**AP-3 complex subunit beta (Ap3b1) in Rattus norvegicus**

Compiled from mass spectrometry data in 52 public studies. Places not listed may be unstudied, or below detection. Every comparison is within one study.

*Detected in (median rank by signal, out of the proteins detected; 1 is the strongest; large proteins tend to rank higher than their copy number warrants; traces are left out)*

- neurointermediate lobe of pituitary — rank 640 of 7400 (2 studies, 560 to 730)
- Sertoli cells — rank 510 of 4400 (1 study)
- spermatocytes — rank 680 of 4300 (1 study)
- biotube graft — rank 430 of 1600 (1 study)
- spermatids — rank 710 of 4200 (1 study)
- heart primordium — rank 1000 of 7200 (1 study)
- primitive heart tube — rank 1100 of 7100 (1 study)
- NR8383 cells — rank 1000 of 6000 (1 study)
- submandibular gland — rank 910 of 4700 (1 study)
- cerebral cortex — rank 930 of 3900 (1 study)
- R28 cells — rank 990 of 4200 (1 study)
- astrocytes — rank 970 of 3700 (1 study)
- cardiomyocyte-neuron co-culture — rank 850 of 2500 (1 study)
- kidney — rank 1500 of 6200 (4 studies, 980 to 2000)
- left atrium — rank 1400 of 5600 (1 study)
- right atrium — rank 1400 of 5700 (1 study)
- thymus — rank 1200 of 3800 (1 study)
- RCS cells — rank 1100 of 3400 (1 study)
- right ventricle — rank 1500 of 5300 (1 study)
- bone marrow mesenchymal stromal cells — rank 1800 of 7300 (1 study)
- left ventricle — rank 1600 of 5400 (1 study)
- INS-1 cells — rank 1500 of 5000 (1 study)
- INS-1E cells — rank 2000 of 6300 (2 studies, 1700 to 2300)
- lung — rank 2200 of 7600 (2 studies)
- cardiomyocytes — rank 1700 of 4000 (3 studies, 670 to 2700)
- heart — rank 1800 of 4600 (5 studies, 870 to 2000)
- kidney tubules — rank 2100 of 5900 (1 study)
- oligodendrocyte precursor cells — rank 1600 of 3400 (1 study)
- liver — rank 1700 of 3600 (6 studies, 850 to 2200)
- glomerulus — rank 2200 of 6200 (1 study)
- trigeminal ganglion — rank 2000 of 4800 (1 study)
- cardiac fibroblasts — rank 1600 of 2800 (1 study)
- PC12 cells — rank 1900 of 3700 (2 studies, 1700 to 2200)
- testis — rank 2200 of 4400 (2 studies, 2000 to 2400)
- atrial cardiomyocytes — rank 2200 of 4400 (1 study)
- cultured neuronal cells — rank 2700 of 6300 (1 study)
- frontal cortex — rank 2600 of 5800 (2 studies, 1700 to 3500)
- hippocampus — rank 2800 of 5600 (5 studies, 490 to 3700)
- spinal cord — rank 3200 of 6700 (2 studies, 3000 to 3500)

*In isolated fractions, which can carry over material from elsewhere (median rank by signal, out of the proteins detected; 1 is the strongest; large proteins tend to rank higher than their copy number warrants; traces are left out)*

- L6 myoblasts, membranes — rank 1300 of 6200 (1 study)
- INS-1E cells, membranes — rank 1700 of 9300 (1 study)
- INS-1E cells, cytoplasm — rank 1500 of 6800 (1 study)

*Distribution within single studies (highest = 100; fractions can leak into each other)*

- fractions of INS-1E cells: cytoplasm 100, membranes 76, whole 54, nucleus 26

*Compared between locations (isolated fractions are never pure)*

- Rattus norvegicus INS-1E cells | nucleus vs total lysate | 2.2× lower (n=3)